**DG O-32:0**

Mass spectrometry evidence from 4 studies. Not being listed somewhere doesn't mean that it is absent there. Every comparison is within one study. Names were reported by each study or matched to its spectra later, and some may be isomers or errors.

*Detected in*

• A375 cells (Homo sapiens)	1 study
• MIA PaCa-2 cells (Homo sapiens)	1 study
• skeletal muscle (Mus musculus)	1 study

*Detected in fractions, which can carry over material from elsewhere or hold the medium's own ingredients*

• frontal cortex, extracellular vesicles (Homo sapiens)	1 study